Mitochondrial distribution and morphology protein 10 (MDM10), Saccharomyces cerevisiae [P18409]

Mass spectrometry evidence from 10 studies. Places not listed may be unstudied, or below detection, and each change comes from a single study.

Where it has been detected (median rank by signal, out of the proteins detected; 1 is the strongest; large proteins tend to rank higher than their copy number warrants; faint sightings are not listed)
• cultured cells	rank 2200 of 4200 (6 studies, 360 to 2900)

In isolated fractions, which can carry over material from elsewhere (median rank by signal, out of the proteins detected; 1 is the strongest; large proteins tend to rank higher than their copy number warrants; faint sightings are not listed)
• cultured cells, mitochondria	rank 750 of 2800 (1 study)

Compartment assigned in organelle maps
• mitochondrion	yeast cells

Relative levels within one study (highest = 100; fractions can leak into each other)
• fractions of cultured cells: 3,000 g pellet 100, 1,000 g pellet 71, 6,000 g pellet 28

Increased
• tunicamycin (4 h) vs untreated [wild-type Saccharomyces cerevisiae cells grown in SCD medium]: 2x (n=4)
• desiccated and rehydrated soluble fraction vs total lysate [clarified lysate of Saccharomyces cerevisiae BY4742 cells from log-phase culture]: 3.7x (n=3)
• 2 ug/ml tunicamycin (3 h) vs untreated [whole-cell homogenate of Saccharomyces cerevisiae (strain SSY122) cells grown in SCD medium]: 1.9x (n=3)
• ethanol vs glucose as carbon source, wild type [Saccharomyces cerevisiae cells]: 2.1x (n=4)

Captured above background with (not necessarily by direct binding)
• intermembrane space APEX vs no APEX, wild type [streptavidin pull-downs of biotinylated proteins from isolated mitochondria of Saccharomyces cerevisiae]: quantified only in WT IMS-APEX (n=4)